**Arabidopsis thaliana LTPG16 Non-specific lipid transfer protein GPI-anchored 16**

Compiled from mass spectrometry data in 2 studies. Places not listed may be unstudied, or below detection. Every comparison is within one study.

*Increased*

- Arabidopsis thaliana Col-0 plants; nitrogen starvation vs control with nitrogen: 4.9× (n=4)
- Arabidopsis thaliana plants; nitrogen starvation vs control with nitrogen, in atg7 knockout: 6.5× (n=4)
- Arabidopsis thaliana plants; nitrogen starvation vs control with nitrogen, in atg8 nine-gene mutant: 4.8× (n=4)

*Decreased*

- 12-day-old Arabidopsis thaliana seedlings; snap33-1 mutant vs wild type: 50× (n=3)
- Arabidopsis thaliana Col-0 plants; carbon starvation vs control with carbon: 2.7× (n=4)
- Arabidopsis thaliana plants; carbon starvation vs control with carbon, in atg7 knockout: 3.3× (n=4)
- Arabidopsis thaliana plants; carbon starvation vs control with carbon, in atg8 nine-gene mutant: 2.3× (n=4)